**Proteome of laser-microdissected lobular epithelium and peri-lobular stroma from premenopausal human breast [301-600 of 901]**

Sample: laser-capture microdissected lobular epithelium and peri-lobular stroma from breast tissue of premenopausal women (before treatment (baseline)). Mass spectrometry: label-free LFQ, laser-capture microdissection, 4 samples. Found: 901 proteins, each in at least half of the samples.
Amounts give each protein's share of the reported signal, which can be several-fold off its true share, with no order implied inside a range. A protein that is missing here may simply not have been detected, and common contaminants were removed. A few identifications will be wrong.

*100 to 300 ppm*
- A2M (Alpha-2-macroglobulin) [P01023]
- ABHD14B (Putative protein-lysine deacylase ABHD14B) [Q96IU4]
- ACO2 (Aconitate hydratase, mitochondrial) [Q99798]
- ACTR3 (Actin-related protein 3) [P61158]
- ADH5 (Alcohol dehydrogenase class-3) [P11766]
- AHCY (Adenosylhomocysteinase) [P23526]
- AKR1A1 (Aldo-keto reductase family 1 member A1) [P14550]
- ANXA11 (Annexin A11) [P50995]
- ANXA7 (Annexin A7) [P20073]
- AOC3 (Amine oxidase [copper-containing] 3) [Q16853]
- APCS (Serum amyloid P-component) [P02743]
- APEX1 (DNA repair nuclease/redox regulator APEX1) [P27695]
- APMAP (Adipocyte plasma membrane-associated protein) [Q9HDC9]
- ARF1/ARF3/ARF5 (ADP-ribosylation factor 1) [P84077]
- ARPC2 (Actin-related protein 2/3 complex subunit 2) [O15144]
- ATP5F1C (ATP synthase F(1) complex subunit gamma, mitochondrial) [P36542]
- BCAM (Basal cell adhesion molecule) [P50895]
- BGN (Biglycan) [P21810]
- CALR (Calreticulin) [P27797]
- CAND1 (Cullin-associated NEDD8-dissociated protein 1) [Q86VP6]
- CAP1 (Adenylyl cyclase-associated protein 1) [Q01518]
- CAPZB (F-actin-capping protein subunit beta) [P47756]
- CCT6A (T-complex protein 1 subunit zeta) [P40227]
- CCT7 (T-complex protein 1 subunit eta) [Q99832]
- CD9 (CD9 antigen) [P21926]
- CFH (Complement factor H) [P08603]
- CLU (Clusterin) [P10909]
- COL12A1 (Collagen alpha-1(XII) chain) [Q99715]
- COL16A1 (Collagen alpha-1(XVI) chain) [Q07092]
- COL5A3 (Collagen alpha-3(V) chain) [P25940]
- COX5A (Cytochrome c oxidase subunit 5A, mitochondrial) [P20674]
- COX6C (Cytochrome c oxidase subunit 6C) [P09669]
- CPNE3 (Copine-3) [O75131]
- CRABP2 (Cellular retinoic acid-binding protein 2) [P29373]
- CTNNB1 (Catenin beta-1) [P35222]
- CTNND1 (Catenin delta-1) [O60716]
- CTSD (Cathepsin D) [P07339]
- CTSG (Cathepsin G) [P08311]
- CYB5R3 (NADH-cytochrome b5 reductase 3) [P00387]
- DARS1 (Aspartate--tRNA ligase, cytoplasmic) [P14868]
- DCXR (L-xylulose reductase) [Q7Z4W1]
- DDX3X (ATP-dependent RNA helicase DDX3X) [A0A0D9SFB3]
- DLST (Dihydrolipoyllysine-residue succinyltransferase component of 2-oxoglutarate dehydrogenase complex, mitochondrial) [P36957]
- DSTN (Destrin) [P60981]
- EHD2 (EH domain-containing protein 2) [Q9NZN4]
- EIF4A1 (Eukaryotic initiation factor 4A-I) [P60842]
- EIF4H (Eukaryotic translation initiation factor 4H) [Q15056]
- EIF5A (Eukaryotic translation initiation factor 5A-1) [P63241]
- ELAVL1 (ELAV-like protein 1) [Q15717]
- EPHX1 (Epoxide hydrolase 1) [P07099]
- ERH (Enhancer of rudimentary homolog) [P84090]
- FABP4 (Fatty acid-binding protein, adipocyte) [P15090]
- FABP5 (Fatty acid-binding protein 5) [Q01469]
- FTH1 (Ferritin heavy chain) [P02794]
- FUBP1 (Far upstream element-binding protein 1) [Q96AE4]
- GNB2/GNB4 (Guanine nucleotide-binding protein G(I)/G(S)/G(T) subunit beta-2) [P62879]
- GSTM3 (Glutathione S-transferase Mu 3) [P21266]
- H1-10 (Histone H1.10) [Q92522]
- H1-2 (Histone H1.2) [P16403]
- HADHA (Trifunctional enzyme subunit alpha, mitochondrial) [P40939]
- HADHB (Trifunctional enzyme subunit beta, mitochondrial) [P55084]
- HK1 (Hexokinase-1) [P19367]
- HNRNPH3 (Heterogeneous nuclear ribonucleoprotein H3) [P31942]
- HSD17B10 (3-hydroxyacyl-CoA dehydrogenase type-2) [Q99714]
- IDH2 (Isocitrate dehydrogenase [NADP], mitochondrial) [P48735]
- ILF2 (Interleukin enhancer-binding factor 2) [Q12905]
- ILF3 (Interleukin enhancer-binding factor 3) [Q12906]
- ITIH2 (Inter-alpha-trypsin inhibitor heavy chain H2) [P19823]
- KCTD12 (BTB/POZ domain-containing protein KCTD12) [Q96CX2]
- LAP3 (Cytosol aminopeptidase) [P28838]
- LASP1 (LIM and SH3 domain protein 1) [Q14847]
- LRRC47 (Leucine-rich repeat-containing protein 47) [Q8N1G4]
- MDH1 (Malate dehydrogenase, cytoplasmic) [P40925]
- MYH14 (Myosin-14) [Q7Z406]
- MYL9 (Myosin regulatory light polypeptide 9) [P24844]
- MYLK (Myosin light chain kinase, smooth muscle) [Q15746]
- NACA (Nascent polypeptide-associated complex subunit alpha) [Q13765]
- NDUFS1 (NADH-ubiquinone oxidoreductase 75 kDa subunit, mitochondrial) [P28331]
- NOP56 (Nucleolar protein 56) [O00567]
- NOP58 (Nucleolar protein 58) [Q9Y2X3]
- NPEPPS (Puromycin-sensitive aminopeptidase) [P55786]
- NPM1 (Nucleophosmin) [P06748]
- OLFML1 (Olfactomedin-like protein 1) [Q6UWY5]
- OLFML3 (Olfactomedin-like protein 3) [Q9NRN5]
- PA2G4 (Proliferation-associated protein 2G4) [Q9UQ80]
- PABPC1 (Polyadenylate-binding protein 1) [P11940]
- PADI2 (Protein-arginine deiminase type-2) [Q9Y2J8]
- PAICS (Bifunctional phosphoribosylaminoimidazole carboxylase/phosphoribosylaminoimidazole succinocarboxamide synthetase) [P22234]
- PARP1 (Poly [ADP-ribose] polymerase 1) [P09874]
- PCBP1 (Poly(rC)-binding protein 1) [Q15365]
- PCYOX1 (Prenylcysteine oxidase 1) [Q9UHG3]
- PDCD4 (Programmed cell death protein 4) [Q53EL6]
- PDCD6IP (Programmed cell death 6-interacting protein) [Q8WUM4]
- PDLIM7 (PDZ and LIM domain protein 7) [Q9NR12]
- PGAM1 (Phosphoglycerate mutase 1) [P18669]
- PGD (6-phosphogluconate dehydrogenase, decarboxylating) [P52209]
- PGM1 (Phosphoglucomutase-1) [P36871]
- PGRMC1 (Membrane-associated progesterone receptor component 1) [O00264]
- POTEE/POTEI/POTEKP/… (POTE ankyrin domain family member E) [Q6S8J3]
- PPA1 (Inorganic pyrophosphatase) [Q15181]
- PRKCSH (Glucosidase 2 subunit beta) [P14314]
- PSMA6 (Proteasome subunit alpha type-6) [P60900]
- PSMB1 (Proteasome subunit beta type-1) [P20618]
- PSME1 (Proteasome activator complex subunit 1) [Q06323]
- RAC1/RAC3/RAC2 (Ras-related C3 botulinum toxin substrate 1) [P63000]
- RPL10/RPL10L (Large ribosomal subunit protein uL16) [P27635]
- RPL15 (Large ribosomal subunit protein eL15) [P61313]
- RPL24 (Large ribosomal subunit protein eL24) [P83731]
- RPL27 (Large ribosomal subunit protein eL27) [P61353]
- RPL3 (Large ribosomal subunit protein uL3) [P39023]
- RPL30 (Large ribosomal subunit protein eL30) [P62888]
- RPL34 (Large ribosomal subunit protein eL34) [P49207]
- RPL35 (Large ribosomal subunit protein uL29) [P42766]
- RPL35A (Large ribosomal subunit protein eL33) [P18077]
- RPL9 (Large ribosomal subunit protein uL6) [P32969]
- RPS10/RPS10P5 (Small ribosomal subunit protein eS10) [P46783]
- RPS11 (Small ribosomal subunit protein uS17) [P62280]
- RPS14 (Small ribosomal subunit protein uS11) [P62263]
- RPS15A (Small ribosomal subunit protein uS8) [P62244]
- RPS26/RPS26P11 (Small ribosomal subunit protein eS26) [P62854]
- RPS7 (Small ribosomal subunit protein eS7) [P62081]
- RUVBL2 (RuvB-like 2) [Q9Y230]
- S100A10 (Protein S100-A10) [P60903]
- SEPTIN11 (Septin-11) [Q9NVA2]
- SEPTIN7 (Septin-7) [Q16181]
- SLC25A11 (Mitochondrial 2-oxoglutarate/malate carrier protein) [Q02978]
- SLC25A3 (Solute carrier family 25 member 3) [Q00325]
- SLC25A5 (ADP/ATP translocase 2) [P05141]
- SLC25A6/SLC25A4 (ADP/ATP translocase 3) [P12236]
- SNRPE (Small nuclear ribonucleoprotein E) [P62304]
- SOD2 (Superoxide dismutase [Mn], mitochondrial) [P04179]
- SRSF2/SRSF8 (Serine/arginine-rich splicing factor 2) [Q01130]
- ST13P4/ST13/ST13P5 (Putative protein FAM10A4) [Q8IZP2]
- TBCA (Tubulin-specific chaperone A) [O75347]
- TMED10 (Transmembrane emp24 domain-containing protein 10) [P49755]
- TMEM109 (Voltage-gated monoatomic cation channel TMEM109) [Q9BVC6]
- TNC (Tenascin) [P24821]
- TPM1 (Tropomyosin alpha-1 chain) [P09493]
- TPM2 (Tropomyosin beta chain) [P07951]
- TRA2B (Transformer-2 protein homolog beta) [P62995]
- TRIM28 (Transcription intermediary factor 1-beta) [Q13263]
- TUBA4A (Tubulin alpha-4A chain) [P68366]
- UGDH (UDP-glucose 6-dehydrogenase) [O60701]
- VARS1 (Valine--tRNA ligase) [P26640]
- VCAN (Versican core protein) [P13611]
- VDAC1 (Non-selective voltage-gated ion channel VDAC1) [P21796]
- VPS35 (Vacuolar protein sorting-associated protein 35) [Q96QK1]
- YWHAG (14-3-3 protein gamma) [P61981]

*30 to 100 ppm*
- ACTB (Actin, cytoplasmic 1) [P60709]
- ADD1 (Alpha-adducin) [P35611]
- ADD3 (Gamma-adducin) [Q9UEY8]
- AEBP1 (Adipocyte enhancer-binding protein 1) [Q8IUX7]
- AGR2 (Anterior gradient protein 2 homolog) [O95994]
- AK2 (Adenylate kinase 2, mitochondrial) [P54819]
- ALDOC (Fructose-bisphosphate aldolase C) [P09972]
- ALYREF (THO complex subunit 4) [Q86V81]
- APOH (Beta-2-glycoprotein 1) [P02749]
- ARHGAP1 (Rho GTPase-activating protein 1) [Q07960]
- ARL6IP5 (PRA1 family protein 3) [O75915]
- ARPC3 (Actin-related protein 2/3 complex subunit 3) [O15145]
- ATP1B1 (Sodium/potassium-transporting ATPase subunit beta-1) [P05026]
- ATP5MF (ATP synthase F(0) complex subunit f, mitochondrial) [P56134]
- ATP5PB (ATP synthase peripheral stalk subunit b, mitochondrial) [P24539]
- BANF1 (Barrier-to-autointegration factor) [O75531]
- BDH2 (Dehydrogenase/reductase SDR family member 6) [Q9BUT1]
- CAD (Multifunctional protein CAD) [P27708]
- CANX (Calnexin) [P27824]
- CAPNS1 (Calpain small subunit 1) [P04632]
- CAPZA1 (F-actin-capping protein subunit alpha-1) [P52907]
- CAPZA2 (F-actin-capping protein subunit alpha-2) [P47755]
- CCT5 (T-complex protein 1 subunit epsilon) [P48643]
- CHDH (Choline dehydrogenase, mitochondrial) [Q8NE62]
- CIRBP (Cold-inducible RNA-binding protein) [Q14011]
- COL4A6 (Collagen alpha-6(IV) chain) [Q14031]
- COX7A2 (Cytochrome c oxidase subunit 7A2, mitochondrial) [P14406]
- CPA3 (Mast cell carboxypeptidase A) [P15088]
- CS (Citrate synthase, mitochondrial) [O75390]
- CYFIP1 (Cytoplasmic FMR1-interacting protein 1) [Q7L576]
- DAD1 (Dolichyl-diphosphooligosaccharide--protein glycosyltransferase subunit DAD1) [P61803]
- DECR1 (2,4-dienoyl-CoA reductase [(3E)-enoyl-CoA-producing], mitochondrial) [Q16698]
- DHX15 (ATP-dependent RNA helicase DHX15) [O43143]
- DKC1 (H/ACA ribonucleoprotein complex subunit DKC1) [O60832]
- ECH1 (Delta(3,5)-Delta(2,4)-dienoyl-CoA isomerase, mitochondrial) [Q13011]
- EEF1B2 (Elongation factor 1-beta) [P24534]
- EHD4 (EH domain-containing protein 4) [Q9H223]
- EIF3B (Eukaryotic translation initiation factor 3 subunit B) [P55884]
- EIF4A2 (Eukaryotic initiation factor 4A-II) [Q14240]
- EIF4A3 (Eukaryotic initiation factor 4A-III) [P38919]
- EPB41L2 (Band 4.1-like protein 2) [O43491]
- ERLIN2/ERLIN1 (Erlin-2) [O94905]
- ERP44 (Endoplasmic reticulum resident protein 44) [Q9BS26]
- ESYT1 (Extended synaptotagmin-1) [Q9BSJ8]
- ETFB (Electron transfer flavoprotein subunit beta) [P38117]
- EZR (Ezrin) [P15311]
- FARSB (Phenylalanine--tRNA ligase beta subunit) [Q9NSD9]
- FBL (rRNA 2'-O-methyltransferase fibrillarin) [P22087]
- FKBP4 (Peptidyl-prolyl cis-trans isomerase FKBP4) [Q02790]
- FTL (Ferritin light chain) [P02792]
- FUS/TAF15 (RNA-binding protein FUS) [P35637]
- GLO1 (Lactoylglutathione lyase) [Q04760]
- GLOD4 (Glyoxalase domain-containing protein 4) [Q9HC38]
- GNAI2 (Guanine nucleotide-binding protein G(i) subunit alpha-2) [P04899]
- GPD2 (Glycerol-3-phosphate dehydrogenase, mitochondrial) [P43304]
- GRHPR (Glyoxylate reductase/hydroxypyruvate reductase) [Q9UBQ7]
- HADH (Hydroxyacyl-coenzyme A dehydrogenase, mitochondrial) [Q16836]
- HBD (Hemoglobin subunit delta) [P02042]
- HNRNPA0 (Heterogeneous nuclear ribonucleoprotein A0) [Q13151]
- HNRNPDL (Heterogeneous nuclear ribonucleoprotein D-like) [O14979]
- HNRNPF (Heterogeneous nuclear ribonucleoprotein F) [P52597]
- HNRNPH1 (Heterogeneous nuclear ribonucleoprotein H) [P31943]
- HRG (Histidine-rich glycoprotein) [P04196]
- HSD17B4 (Peroxisomal multifunctional enzyme type 2) [P51659]
- HYOU1 (Hypoxia up-regulated protein 1) [Q9Y4L1]
- IGLV1-47/IGLV1-44 (Immunoglobulin lambda variable 1-47) [P01700]
- IMMT (MICOS complex subunit MIC60) [Q16891]
- ITGB1 (Integrin beta-1) [P05556]
- KPNB1 (Importin subunit beta-1) [Q14974]
- LCP1 (Plastin-2) [P13796]
- LEMD2 (LEM domain-containing protein 2) [Q8NC56]
- LMAN1 (Protein ERGIC-53) [P49257]
- MACROH2A2 (Core histone macro-H2A.2) [Q9P0M6]
- MAT2A (S-adenosylmethionine synthase isoform type-2) [P31153]
- MATR3 (Matrin-3) [P43243]
- MFAP2 (Microfibrillar-associated protein 2) [P55001]
- MTHFD1 (C-1-tetrahydrofolate synthase, cytoplasmic) [P11586]
- MYH10 (Myosin-10) [P35580]
- MYOF (Myoferlin) [Q9NZM1]
- MZB1 (Marginal zone B- and B1-cell-specific protein) [Q8WU39]
- NARS1 (Asparagine--tRNA ligase, cytoplasmic) [O43776]
- NDUFA13 (NADH dehydrogenase [ubiquinone] 1 alpha subcomplex subunit 13) [Q9P0J0]
- NDUFB4 (NADH dehydrogenase [ubiquinone] 1 beta subcomplex subunit 4) [O95168]
- NDUFS3 (NADH dehydrogenase [ubiquinone] iron-sulfur protein 3, mitochondrial) [O75489]
- NES (Nestin) [P48681]
- NHERF1 (Na(+)/H(+) exchange regulatory cofactor NHE-RF1) [O14745]
- PABPN1 (Polyadenylate-binding protein 2) [Q86U42]
- PCBP2 (Poly(rC)-binding protein 2) [Q15366]
- PDLIM1 (PDZ and LIM domain protein 1) [O00151]
- PFKL (ATP-dependent 6-phosphofructokinase, liver type) [P17858]
- PGM2 (Phosphopentomutase) [Q96G03]
- PLIN3 (Perilipin-3) [O60664]
- PML (Protein PML) [P29590]
- PPL (Periplakin) [O60437]
- PRKAR1A (cAMP-dependent protein kinase type I-alpha regulatory subunit) [P10644]
- PRKAR2A (cAMP-dependent protein kinase type II-alpha regulatory subunit) [P13861]
- PSMA1 (Proteasome subunit alpha type-1) [P25786]
- PSMA3 (Proteasome subunit alpha type-3) [P25788]
- PSMA4 (Proteasome subunit alpha type-4) [P25789]
- PSMA5 (Proteasome subunit alpha type-5) [P28066]
- PSMA7/PSMA8 (Proteasome subunit alpha type-7) [O14818]
- PSMD11 (26S proteasome non-ATPase regulatory subunit 11) [O00231]
- PSMD3 (26S proteasome non-ATPase regulatory subunit 3) [O43242]
- PSMD5 (26S proteasome non-ATPase regulatory subunit 5) [Q16401]
- PSPC1 (Paraspeckle component 1) [Q8WXF1]
- RAB10 (Ras-related protein Rab-10) [P61026]
- RAB14 (Ras-related protein Rab-14) [P61106]
- RAB2A/RAB2B (Ras-related protein Rab-2A) [P61019]
- RAB5C (Ras-related protein Rab-5C) [P51148]
- RALY (RNA-binding protein Raly) [Q9UKM9]
- RAP1B/RAP1A (Ras-related protein Rap-1b) [P61224]
- RBM3 (RNA-binding protein 3) [P98179]
- RNPEP (Aminopeptidase B) [Q9H4A4]
- RPL18A (Large ribosomal subunit protein eL20) [Q02543]
- RPL21 (Large ribosomal subunit protein eL21) [P46778]
- RPL23 (Large ribosomal subunit protein uL14) [P62829]
- RPL31 (Large ribosomal subunit protein eL31) [P62899]
- RPS12 (Small ribosomal subunit protein eS12) [P25398]
- RPS21 (Small ribosomal subunit protein eS21) [P63220]
- RPS23 (Small ribosomal subunit protein uS12) [P62266]
- RPS24 (Small ribosomal subunit protein eS24) [P62847]
- RRBP1 (Ribosome-binding protein 1) [Q9P2E9]
- RUVBL1 (RuvB-like 1) [Q9Y265]
- S100A4 (Protein S100-A4) [P26447]
- S100A6 (Protein S100-A6) [P06703]
- SARS1 (Serine--tRNA ligase, cytoplasmic) [P49591]
- SEC22B (Vesicle-trafficking protein SEC22b) [O75396]
- SEPTIN9 (Septin-9) [Q9UHD8]
- SERPINB1 (Leukocyte elastase inhibitor) [P30740]
- SERPINF1 (Pigment epithelium-derived factor) [P36955]
- SF3B3 (Splicing factor 3B subunit 3) [Q15393]
- SH3BGRL (Adapter SH3BGRL) [O75368]
- SHMT2 (Serine hydroxymethyltransferase, mitochondrial) [P34897]
- SLC12A2 (Solute carrier family 12 member 2) [P55011]
- SNRPD1 (Small nuclear ribonucleoprotein Sm D1) [P62314]
- SNRPD2 (Small nuclear ribonucleoprotein Sm D2) [P62316]
- SNRPN/SNRPB (Small nuclear ribonucleoprotein-associated protein N) [P63162]
- SRI (Sorcin) [P30626]
- SSBP1 (Single-stranded DNA-binding protein, mitochondrial) [Q04837]
- SSR4 (Translocon-associated protein subunit delta) [P51571]
- STIP1 (Stress-induced-phosphoprotein 1) [P31948]
- STT3A (Dolichyl-diphosphooligosaccharide--protein glycosyltransferase subunit STT3A) [P46977]
- SUB1 (Activated RNA polymerase II transcriptional coactivator p15) [P53999]
- SYNCRIP (Heterogeneous nuclear ribonucleoprotein Q) [O60506]
- SYNM (Synemin) [O15061]
- TMEM43 (Transmembrane protein 43) [Q9BTV4]
- TRAP1 (Heat shock protein 75 kDa, mitochondrial) [Q12931]
- TUBB2A/TUBB2B (Tubulin beta-2A chain) [Q13885]
- UBE2N/UBE2NL (Ubiquitin-conjugating enzyme E2 N) [P61088]
- UQCRC2 (Cytochrome b-c1 complex subunit 2, mitochondrial) [P22695]
- YWHAB (14-3-3 protein beta/alpha) [P31946]
- YWHAQ (14-3-3 protein theta) [P27348]